# Human cytomegalovirus UL114 – Uracil-DNA glycosylase [F5HI85]

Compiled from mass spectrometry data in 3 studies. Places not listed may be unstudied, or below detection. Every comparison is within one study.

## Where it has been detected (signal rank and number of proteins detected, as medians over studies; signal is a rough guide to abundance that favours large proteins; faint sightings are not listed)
HFFF2 cells (Homo sapiens with Human betaherpesvirus 5)  no. 2300 of 6800 (1 study)
HFFF-TERT fibroblasts (Homo sapiens with Human betaherpesvirus 5)  no. 3500 of 7800 (1 study)
fibroblasts (Homo sapiens with human cytomegalovirus)  no. 4300 of 6600 (1 study)